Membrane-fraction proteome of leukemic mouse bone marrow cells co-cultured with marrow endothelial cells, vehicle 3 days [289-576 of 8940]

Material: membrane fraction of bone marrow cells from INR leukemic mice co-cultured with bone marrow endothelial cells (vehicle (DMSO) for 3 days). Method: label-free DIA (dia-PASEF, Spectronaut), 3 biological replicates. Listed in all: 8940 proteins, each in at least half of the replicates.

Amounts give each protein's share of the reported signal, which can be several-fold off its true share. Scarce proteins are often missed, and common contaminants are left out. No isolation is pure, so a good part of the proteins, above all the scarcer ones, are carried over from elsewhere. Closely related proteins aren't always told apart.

gene_name	protein_name	abundance (%)	usual_location
Echs1	Enoyl-CoA hydratase, mitochondrial	0.069	mitochondrion
Immt	MICOS complex subunit Mic60	0.069	mitochondrion
Tm9sf3	Transmembrane 9 superfamily member 3	0.068	membrane
Mlec	Malectin	0.068	endoplasmic reticulum
Snd1	Staphylococcal nuclease domain-containing protein 1	0.068	cytoplasm and nucleus
Acaa1a	3-ketoacyl-CoA thiolase A, peroxisomal	0.067	peroxisome
Slc16a3	Monocarboxylate transporter 4	0.067	cell membrane and basolateral cell membrane
Mcm5	DNA replication licensing factor MCM5	0.067	nucleus and chromosome
Gcn1	Stalled ribosome sensor GCN1	0.067	cytoplasm
Lbr	Delta(14)-sterol reductase LBR	0.067	nucleus and cytoplasm
Atl3	Atlastin-3	0.067	endoplasmic reticulum
Ndufs1	NADH-ubiquinone oxidoreductase 75 kDa subunit, mitochondrial	0.067	mitochondrion
Dnajc10	DnaJ homolog subfamily C member 10	0.066	endoplasmic reticulum
Alb	Albumin	0.066	secreted
Cd44	CD44 antigen	0.066	cell membrane and cell projection
Mdh1	Malate dehydrogenase, cytoplasmic	0.066	cytoplasm and cytosol
Icam2	Intercellular adhesion molecule 2	0.065	membrane and cell projection
Sfxn3	Sideroflexin-3	0.065	mitochondrion
Sacm1l	Phosphatidylinositol-3-phosphatase SAC1	0.065	endoplasmic reticulum and Golgi
Acaa2	3-ketoacyl-CoA thiolase, mitochondrial	0.065	mitochondrion
Rplp0	Large ribosomal subunit protein uL10	0.065	nucleus and cytoplasm
Dnajb11	DnaJ homolog subfamily B member 11	0.064	endoplasmic reticulum
Stoml2	Stomatin-like protein 2, mitochondrial	0.064	cell membrane and mitochondrion
Ywhab	14-3-3 protein beta/alpha	0.064	cytoplasm and melanosome
Hmox1	Heme oxygenase 1	0.064	endoplasmic reticulum
Coro1a	Coronin-1A	0.064	cytoplasm and cytoskeleton
Mtch2	Mitochondrial carrier homolog 2	0.064	mitochondrion
Srsf7	Serine/arginine-rich splicing factor 7	0.063	nucleus and cytoplasm
Actr3	Actin-related protein 3	0.063	cytoplasm and cytoskeleton
Napa	Alpha-soluble NSF attachment protein	0.063	cell membrane
Tap1	Antigen peptide transporter 1	0.063	endoplasmic reticulum
Mogs	Mannosyl-oligosaccharide glucosidase	0.063	endoplasmic reticulum
Mybbp1a	Myb-binding protein 1A	0.063	nucleus and nucleolus
Bax	Apoptosis regulator BAX	0.062	mitochondrion and cytoplasm
Pmpcb	Mitochondrial-processing peptidase subunit beta	0.062	mitochondrion
Sec22b	Vesicle-trafficking protein SEC22b	0.062	endoplasmic reticulum and Golgi
Myh11	Myosin-11	0.062	melanosome and cytoplasm
Selenot	Thioredoxin reductase-like selenoprotein T	0.062	endoplasmic reticulum
Dnajc3	DnaJ homolog subfamily C member 3	0.061	endoplasmic reticulum
Tubb2a	Tubulin beta-2A chain	0.06	cytoplasm and cytoskeleton
Mfsd10	Major facilitator superfamily domain-containing protein 10	0.06	nucleus and cell membrane
Rpl30	Large ribosomal subunit protein eL30	0.06	cytoplasm
Copa	Coatomer subunit alpha	0.06	cytoplasm and Golgi
Eci1	Enoyl-CoA delta isomerase 1, mitochondrial	0.06	mitochondrion
Actr2	Actin-related protein 2	0.059	cytoplasm and cytoskeleton
Hnrnpab	Heterogeneous nuclear ribonucleoprotein A/B	0.059	nucleus and cytoplasm
Hsd17b4	Peroxisomal multifunctional enzyme type 2	0.059	peroxisome
Srsf1	Serine/arginine-rich splicing factor 1	0.059	cytoplasm and nucleus
Sucla2	Succinate--CoA ligase [ADP-forming] subunit beta, mitochondrial	0.059	mitochondrion
Pgrmc2	Membrane-associated progesterone receptor component 2	0.059	membrane and nucleus
Rhog	Rho-related GTP-binding protein RhoG	0.058	cell membrane
Acsf2	Medium-chain acyl-CoA ligase ACSF2, mitochondrial	0.058	mitochondrion
Vps35	Vacuolar protein sorting-associated protein 35	0.058	cytoplasm and membrane
Ptbp1	Polypyrimidine tract-binding protein 1	0.058	nucleus
Rac2	Ras-related C3 botulinum toxin substrate 2	0.058	cytoplasm and membrane
Arhgdib	Rho GDP-dissociation inhibitor 2	0.058	cytoplasm and cytosol
Mcm7	DNA replication licensing factor MCM7	0.058	nucleus and chromosome
Park7	Parkinson disease protein 7 homolog	0.058	cell membrane and cytoplasm
Acadm	Medium-chain specific acyl-CoA dehydrogenase, mitochondrial	0.058	mitochondrion
Itgam	Integrin alpha-M	0.058	cell membrane and membrane raft
Pa2g4	Proliferation-associated protein 2G4	0.057	cytoplasm and nucleus
Psat1	Phosphoserine aminotransferase	0.057	
Polk	DNA polymerase kappa	0.057	nucleus
Atp5pd	ATP synthase peripheral stalk subunit d, mitochondrial	0.057	mitochondrion
Arpc5	Actin-related protein 2/3 complex subunit 5	0.057	cytoplasm and cytoskeleton
Ncstn	Nicastrin	0.057	membrane and cytoplasmic vesicle membrane
Creg1	Protein CREG1	0.057	secreted
Rps8	Small ribosomal subunit protein eS8	0.057	cytoplasm and membrane
Pum3	Pumilio homolog 3	0.057	nucleus and nucleolus
Aldh18a1	Delta-1-pyrroline-5-carboxylate synthase	0.057	mitochondrion
Flna	Filamin-A	0.057	cytoplasm and cell cortex
Rab44	Ras-related protein Rab-44	0.056	cell membrane
Gna14	Guanine nucleotide-binding protein subunit alpha-14	0.056	
Clic1	Chloride intracellular channel protein 1	0.056	nucleus and cytoplasm
Phgdh	D-3-phosphoglycerate dehydrogenase	0.056	
Cat	Catalase	0.056	peroxisome
Hibadh	3-hydroxyisobutyrate dehydrogenase, mitochondrial	0.056	mitochondrion
Anpep	Aminopeptidase N	0.056	cell membrane
Tmem109	Voltage-gated monoatomic cation channel TMEM109	0.056	nucleus and endoplasmic reticulum
Gsto1	Glutathione S-transferase omega-1	0.056	cytoplasm and cytosol
Pgd	6-phosphogluconate dehydrogenase, decarboxylating	0.055	cytoplasm
Txn	Thioredoxin	0.055	nucleus and cytoplasm
Cpt1a	Carnitine O-palmitoyltransferase 1, liver isoform	0.055	mitochondrion
Pgam1	Phosphoglycerate mutase 1	0.055	
Rps14	Small ribosomal subunit protein uS11	0.055	cytoplasm and nucleus
Gm2a	Ganglioside GM2 activator	0.055	lysosome
Nfkb1	Nuclear factor NF-kappa-B p105 subunit	0.055	cytoplasm and nucleus
Comtd1	Catechol O-methyltransferase domain-containing protein 1	0.055	membrane
Fads2	Acyl-CoA 6-desaturase	0.055	endoplasmic reticulum
Man1a1	Mannosyl-oligosaccharide 1,2-alpha-mannosidase IA	0.055	Golgi
Ddx3x	ATP-dependent RNA helicase DDX3X	0.055	cell membrane and nucleus
Tap2	Antigen peptide transporter 2	0.055	endoplasmic reticulum
M6pr	Cation-dependent mannose-6-phosphate receptor	0.054	lysosome
Cct2	T-complex protein 1 subunit beta	0.054	cytoplasm
Ssr3	Translocon-associated protein subunit gamma	0.054	endoplasmic reticulum
Cyc1	Cytochrome c1, heme protein, mitochondrial	0.054	mitochondrion
B2m	Beta-2-microglobulin	0.054	secreted
Nars1	Asparagine--tRNA ligase, cytoplasmic	0.054	cytoplasm
Ermp1	Endoplasmic reticulum metallopeptidase 1	0.054	endoplasmic reticulum
Spcs2	Signal peptidase complex subunit 2	0.054	endoplasmic reticulum
Ppp2r1a	Serine/threonine-protein phosphatase 2A 65 kDa regulatory subunit A alpha isoform	0.054	cytoplasm and nucleus
Spcs3	Signal peptidase complex subunit 3	0.054	endoplasmic reticulum
Pecam1	Platelet endothelial cell adhesion molecule	0.054	cell membrane and membrane raft
Cmtm7	CKLF-like MARVEL transmembrane domain-containing protein 7	0.053	membrane
Ap2b1	AP-2 complex subunit beta	0.053	cell membrane and membrane
Rab33a	Ras-related protein Rab-33A	0.053	cell membrane
Ncln	BOS complex subunit NCLN	0.053	endoplasmic reticulum
Arf4	ADP-ribosylation factor 4	0.053	Golgi and membrane
Gnas	Guanine nucleotide-binding protein G(s) subunit alpha isoforms short	0.053	cell membrane
Lpcat3	Lysophospholipid acyltransferase 5	0.053	endoplasmic reticulum
Itga6	Integrin alpha-6	0.053	cell membrane
Pcyox1	Prenylcysteine oxidase 1	0.053	lysosome
Prdx2	Peroxiredoxin-2	0.053	cytoplasm
Dhx9	ATP-dependent RNA helicase A	0.053	nucleus and nucleoplasm
Ddx39a	ATP-dependent RNA helicase DDX39A	0.052	nucleus and cytoplasm
Capzb	F-actin-capping protein subunit beta	0.052	cytoplasm and cytoskeleton
Ech1	Delta(3,5)-Delta(2,4)-dienoyl-CoA isomerase, mitochondrial	0.052	mitochondrion and peroxisome
Tcp1	T-complex protein 1 subunit alpha	0.052	cytoplasm and cytosol
Etfdh	Electron transfer flavoprotein-ubiquinone oxidoreductase, mitochondrial	0.052	mitochondrion
Sec61b	Protein transport protein Sec61 subunit beta	0.052	endoplasmic reticulum
Flnb	Filamin-B	0.052	cytoplasm and cell cortex
Uba1	Ubiquitin-like modifier-activating enzyme 1	0.052	cytoplasm and mitochondrion
Wdr1	WD repeat-containing protein 1	0.052	cytoplasm and cytoskeleton
Snrpb	Small nuclear ribonucleoprotein-associated protein B	0.052	cytoplasm and cytosol
Mesd	LRP chaperone MESD	0.052	endoplasmic reticulum
Srprb	Signal recognition particle receptor subunit beta	0.051	endoplasmic reticulum
Rpl15	Large ribosomal subunit protein eL15	0.051	cytoplasm
Tomm70	Mitochondrial import receptor subunit TOM70	0.051	mitochondrion
Osbpl8	Oxysterol-binding protein-related protein 8	0.051	endoplasmic reticulum and nucleus
Actn4	Alpha-actinin-4	0.051	nucleus and cytoplasm
Idh3g	Isocitrate dehydrogenase [NAD] subunit gamma 1, mitochondrial	0.051	mitochondrion
Myof	Myoferlin	0.051	cell membrane and nucleus
Rpl19	Large ribosomal subunit protein eL19	0.051	cytoplasm
Hnrnpf	Heterogeneous nuclear ribonucleoprotein F	0.051	nucleus and nucleoplasm
Hdac1	Histone deacetylase 1	0.051	nucleus
Rps5	Small ribosomal subunit protein uS7	0.05	cytoplasm and nucleus
Tmx1	Thioredoxin-related transmembrane protein 1	0.05	endoplasmic reticulum and mitochondrion
Ywhag	14-3-3 protein gamma	0.05	cytoplasm and cytosol
Tmed5	Transmembrane emp24 domain-containing protein 5	0.05	endoplasmic reticulum and Golgi
Rbbp4	Histone-binding protein RBBP4	0.05	nucleus and chromosome
Rpl31	Large ribosomal subunit protein eL31	0.05	cytoplasm
Plod3	Multifunctional procollagen lysine hydroxylase and glycosyltransferase LH3	0.05	rough endoplasmic reticulum and endoplasmic reticulum
Nos3	Nitric oxide synthase 3	0.05	membrane and caveola
Set	Protein SET	0.05	cytoplasm and cytosol
Tmem33	Transmembrane protein 33	0.049	endoplasmic reticulum and melanosome
Tmed2	Transmembrane emp24 domain-containing protein 2	0.049	cytoplasmic vesicle membrane and cytoplasmic vesicle
Cdipt	CDP-diacylglycerol--inositol 3-phosphatidyltransferase	0.049	endoplasmic reticulum and cell membrane
Copb2	Coatomer subunit beta'	0.049	cytoplasm and cytosol
Sptbn1	Spectrin beta chain, non-erythrocytic 1	0.049	cytoplasm and cytoskeleton
Pmpca	Mitochondrial-processing peptidase subunit alpha	0.049	mitochondrion
Psma7	Proteasome subunit alpha type-7	0.049	cytoplasm and nucleus
Hk2	Hexokinase-2	0.049	mitochondrion and cytoplasm
Vapa	Vesicle-associated membrane protein-associated protein A	0.049	endoplasmic reticulum and cell membrane
Slc7a5	Large neutral amino acids transporter small subunit 1	0.049	apical cell membrane and cell membrane
Ptprc	Receptor-type tyrosine-protein phosphatase C	0.049	cell membrane and membrane raft
Bcl6	B-cell lymphoma 6 protein homolog	0.049	nucleus
Emb	Embigin	0.049	cell membrane and synapse
Ctsa	Lysosomal protective protein	0.048	lysosome
Ifitm3	Interferon-induced transmembrane protein 3	0.048	cell membrane and late endosome membrane
Ivd	Isovaleryl-CoA dehydrogenase, mitochondrial	0.048	mitochondrion
Rpl11	Large ribosomal subunit protein uL5	0.048	nucleus and nucleolus
Higd1a	HIG1 domain family member 1A, mitochondrial	0.048	mitochondrion
Manf	Mesencephalic astrocyte-derived neurotrophic factor	0.048	secreted and endoplasmic reticulum
Bri3bp	BRI3-binding protein	0.048	mitochondrion
Capza2	F-actin-capping protein subunit alpha-2	0.048	
Snrpd1	Small nuclear ribonucleoprotein Sm D1	0.048	cytoplasm and cytosol
Rer1	Protein RER1	0.047	Golgi
Vamp8	Vesicle-associated membrane protein 8	0.047	lysosome and late endosome membrane
Cct5	T-complex protein 1 subunit epsilon	0.047	cytoplasm and cytoskeleton
Nceh1	Neutral cholesterol ester hydrolase 1	0.047	cell membrane and microsome
Slc25a1	Tricarboxylate transport protein, mitochondrial	0.047	mitochondrion
Rps7	Small ribosomal subunit protein eS7	0.047	cytoplasm and cytoskeleton
Septin2	Septin-2	0.047	cytoplasm and cytoskeleton
Arpc3	Actin-related protein 2/3 complex subunit 3	0.047	cytoplasm and cytoskeleton
Grpel1	GrpE protein homolog 1, mitochondrial	0.047	mitochondrion
Grb2	Growth factor receptor-bound protein 2	0.047	nucleus and cytoplasm
Tomm40	Mitochondrial import receptor subunit TOM40 homolog	0.047	mitochondrion
Rab1b	Ras-related protein Rab-1B	0.047	cytoplasm and membrane
Eef1g	Elongation factor 1-gamma	0.046	
Esam	Endothelial cell-selective adhesion molecule	0.046	cell junction and adherens junction
Cct8	T-complex protein 1 subunit theta	0.046	cytoplasm and cytoskeleton
Myh10	Myosin-10	0.046	cell projection and lamellipodium
Ptges3	Prostaglandin E synthase 3	0.046	cytoplasm
Snrpe	Small nuclear ribonucleoprotein E	0.046	cytoplasm and cytosol
Prdx4	Peroxiredoxin-4	0.046	cytoplasm and endoplasmic reticulum
Dbi	Acyl-CoA-binding protein	0.046	endoplasmic reticulum and Golgi
Arcn1	Coatomer subunit delta	0.045	cytoplasm and Golgi
Nme2	Nucleoside diphosphate kinase B	0.045	cytoplasm and cell projection
Cbx3	Chromobox protein homolog 3	0.045	nucleus
Ghitm	Growth hormone-inducible transmembrane protein	0.045	mitochondrion
Dars1	Aspartate--tRNA ligase, cytoplasmic	0.045	cytoplasm
Anxa5	Annexin A5	0.045	
Lgals3	Galectin-3	0.045	cytoplasm and nucleus
Acad9	Complex I assembly factor ACAD9, mitochondrial	0.044	mitochondrion
Atp5f1d	ATP synthase F(1) complex subunit delta, mitochondrial	0.044	mitochondrion
Rps12	Small ribosomal subunit protein eS12	0.044	nucleus and nucleolus
Erlin2	Erlin-2	0.044	endoplasmic reticulum
Gsn	Gelsolin	0.044	cytoplasm and cytoskeleton
Slc25a11	Mitochondrial 2-oxoglutarate/malate carrier protein	0.044	mitochondrion
H1-1	Histone H1.1	0.044	nucleus and chromosome
Syncrip	Heterogeneous nuclear ribonucleoprotein Q	0.044	nucleus and nucleoplasm
Ndufs3	NADH dehydrogenase [ubiquinone] iron-sulfur protein 3, mitochondrial	0.044	mitochondrion
Cct4	T-complex protein 1 subunit delta	0.044	cytoplasm and melanosome
Stmn1	Stathmin	0.044	cytoplasm and cytoskeleton
Sh3bgrl3	SH3 domain-binding glutamic acid-rich-like protein 3	0.044	cytoplasm and cytosol
Copb1	Coatomer subunit beta	0.044	cytoplasm and Golgi
Ndufa13	NADH dehydrogenase [ubiquinone] 1 alpha subcomplex subunit 13	0.044	mitochondrion and nucleus
Hnrnph1	Heterogeneous nuclear ribonucleoprotein H	0.044	nucleus and nucleoplasm
Ahcy	Adenosylhomocysteinase	0.044	cytoplasm and melanosome
Fasn	Fatty acid synthase	0.044	cytoplasm and melanosome
Slc1a5	Neutral amino acid transporter B(0)	0.044	cell membrane and melanosome
Anxa4	Annexin A4	0.044	zymogen granule membrane
Acadvl	Very long-chain specific acyl-CoA dehydrogenase, mitochondrial	0.044	mitochondrion
Itgal	Integrin alpha-L	0.044	cell membrane
Gdi2	Rab GDP dissociation inhibitor beta	0.044	cytoplasm and membrane
Lrpap1	Alpha-2-macroglobulin receptor-associated protein	0.043	rough endoplasmic reticulum lumen and endoplasmic reticulum
Gaa	Lysosomal alpha-glucosidase	0.043	lysosome
Chdh	Choline dehydrogenase, mitochondrial	0.043	mitochondrion
Apmap	Adipocyte plasma membrane-associated protein	0.043	membrane
Endod1	Endonuclease domain-containing 1 protein	0.043	secreted
Pitrm1	Presequence protease, mitochondrial	0.043	mitochondrion
Cap1	Adenylyl cyclase-associated protein 1	0.043	cell membrane
Lgals3bp	Galectin-3-binding protein	0.043	secreted and extracellular space
Atp5mk	ATP synthase F(0) complex subunit k, mitochondrial	0.043	mitochondrion
Stx12	Syntaxin-12	0.043	endosome membrane and Golgi
Hadh	Hydroxyacyl-coenzyme A dehydrogenase, mitochondrial	0.043	mitochondrion and nucleus
Txndc12	Thioredoxin domain-containing protein 12	0.042	endoplasmic reticulum
Hexa	Beta-hexosaminidase subunit alpha	0.042	lysosome
Itgb4	Integrin beta-4	0.042	cell membrane and cell junction
Nsf	Vesicle-fusing ATPase	0.042	cytoplasm
Suclg1	Succinate--CoA ligase [ADP/GDP-forming] subunit alpha, mitochondrial	0.042	mitochondrion
Timm50	Mitochondrial import inner membrane translocase subunit TIM50	0.042	mitochondrion
Septin7	Septin-7	0.042	cytoplasm and chromosome
Naxe	NAD(P)H-hydrate epimerase	0.042	mitochondrion and secreted
Decr1	2,4-dienoyl-CoA reductase [(3E)-enoyl-CoA-producing], mitochondrial	0.042	mitochondrion
Ndufs2	NADH dehydrogenase [ubiquinone] iron-sulfur protein 2, mitochondrial	0.042	mitochondrion
Iqgap1	Ras GTPase-activating-like protein IQGAP1	0.042	cell membrane and nucleus
Capza1	F-actin-capping protein subunit alpha-1	0.042	cytoplasm and cytoskeleton
Tmed4	Transmembrane emp24 domain-containing protein 4	0.042	endoplasmic reticulum
Mtarc2	Mitochondrial amidoxime reducing component 2	0.042	mitochondrion and peroxisome
Eef1d	Elongation factor 1-delta	0.042	nucleus
Sptan1	Spectrin alpha chain, non-erythrocytic 1	0.042	cytoplasm and cytoskeleton
Sec11c	Signal peptidase complex catalytic subunit SEC11C	0.042	endoplasmic reticulum
Gpx1	Glutathione peroxidase 1	0.042	cytoplasm and mitochondrion
Hnrnpul2	Heterogeneous nuclear ribonucleoprotein U-like protein 2	0.041	nucleus
Cav1	Caveolin-1	0.041	Golgi and cell membrane
Fis1	Mitochondrial fission 1 protein	0.041	mitochondrion and peroxisome
Lta4h	Leukotriene A-4 hydrolase	0.041	cytoplasm
Snrpg	Small nuclear ribonucleoprotein G	0.041	cytoplasm and cytosol
Gstm1	Glutathione S-transferase Mu 1	0.041	cytoplasm
Ier3ip1	Immediate early response 3-interacting protein 1	0.041	endoplasmic reticulum
Acot9	Acyl-coenzyme A thioesterase 9, mitochondrial	0.041	mitochondrion
Psmb4	Proteasome subunit beta type-4	0.041	cytoplasm and nucleus
Sqor	Sulfide:quinone oxidoreductase, mitochondrial	0.041	mitochondrion
Gatd3	Glutamine amidotransferase-like class 1 domain-containing protein 3, mitochondrial	0.041	mitochondrion
Plod1	Procollagen-lysine,2-oxoglutarate 5-dioxygenase 1	0.041	rough endoplasmic reticulum membrane
Asah1	Acid ceramidase	0.041	lysosome and secreted
Ndufv1	NADH dehydrogenase [ubiquinone] flavoprotein 1, mitochondrial	0.041	mitochondrion
Atp6v1h	V-type proton ATPase subunit H	0.04	cytoplasmic vesicle and clathrin-coated vesicle membrane
Gns	N-acetylglucosamine-6-sulfatase	0.04	lysosome
Nup85	Nuclear pore complex protein Nup85	0.04	nucleus and nuclear pore complex
Mpdu1	Mannose-P-dolichol utilization defect 1 protein	0.04	membrane
Esd	S-formylglutathione hydrolase	0.04	cytoplasm and cytoplasmic vesicle
Cct3	T-complex protein 1 subunit gamma	0.04	cytoplasm
Gnb2	Guanine nucleotide-binding protein G(I)/G(S)/G(T) subunit beta-2	0.04	cytoplasm and perinuclear region
Adpgk	ADP-dependent glucokinase	0.04	secreted
Septin9	Septin-9	0.04	cytoplasm and cytoskeleton
Mcm3	DNA replication licensing factor MCM3	0.04	nucleus and chromosome
Spcs1	Signal peptidase complex subunit 1	0.04	endoplasmic reticulum
Sil1	Nucleotide exchange factor SIL1	0.04	endoplasmic reticulum
Akr1b1	Aldo-keto reductase family 1 member B1	0.04	cytoplasm
Atp5f1e	ATP synthase F(1) complex subunit epsilon, mitochondrial	0.039	mitochondrion
Acadsb	Short/branched chain specific acyl-CoA dehydrogenase, mitochondrial	0.039	mitochondrion
Mcm6	DNA replication licensing factor MCM6	0.039	nucleus and chromosome
Cox6c	Cytochrome c oxidase subunit 6C	0.039	mitochondrion
Ube2l3	Ubiquitin-conjugating enzyme E2 L3	0.039	nucleus and cytoplasm
Fkbp2	Peptidyl-prolyl cis-trans isomerase FKBP2	0.039	endoplasmic reticulum
Pycr2	Pyrroline-5-carboxylate reductase 2	0.039	cytoplasm and mitochondrion
Anxa1	Annexin A1	0.039	nucleus and cytoplasm
Lamp2	Lysosome-associated membrane glycoprotein 2	0.039	lysosome and endosome membrane
Calu	Calumenin	0.039	endoplasmic reticulum and Golgi
Cct7	T-complex protein 1 subunit eta	0.039	cytoplasm
Ndufb5	NADH dehydrogenase [ubiquinone] 1 beta subcomplex subunit 5, mitochondrial	0.039	mitochondrion
Psmb2	Proteasome subunit beta type-2	0.039	cytoplasm and nucleus
Samm50	Sorting and assembly machinery component 50 homolog	0.039	mitochondrion and cytoplasm
Ube2v1	Ubiquitin-conjugating enzyme E2 variant 1	0.039	nucleus
Ndufa8	NADH dehydrogenase [ubiquinone] 1 alpha subcomplex subunit 8	0.039	mitochondrion
Hnrnpd	Heterogeneous nuclear ribonucleoprotein D0	0.039	nucleus and cytoplasm